# Rin2 – Ras and Rab interactor 2 in Rattus norvegicus

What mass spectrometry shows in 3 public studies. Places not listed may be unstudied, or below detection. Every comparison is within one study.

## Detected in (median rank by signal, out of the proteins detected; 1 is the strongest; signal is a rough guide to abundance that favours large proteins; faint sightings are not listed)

• INS-1E cells	no. 3800 of 10000 (1 study)

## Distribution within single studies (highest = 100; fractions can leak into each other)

• fractions of INS-1E cells: cytoplasm 100, whole 47

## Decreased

• angiotumoroid (tumor cells plus microvascular fragments) vs tumor cell spheroid, in angiotumoroids of primary rat breast tumor cells co-cultured with adipose-derived microvascular fragments in low-attachment culture vs spheroids of primary rat breast tumor cells grown in low-attachment culture: quantified only in Tumor spheroid (n=4)
• 3 days of differentiation vs undifferentiated myoblasts, in membrane-enriched fraction of rat L6 myoblast cell line differentiated into myotubes: 1.6-fold (n=3)
• 7-day myotubes vs undifferentiated myoblasts, in membrane-enriched fraction of rat L6 myoblast cell line differentiated into myotubes: 1.9-fold (n=3)

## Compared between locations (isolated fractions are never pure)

• cytoplasm vs total lysate, in Rattus norvegicus INS-1E cells: 1.6-fold higher (n=3)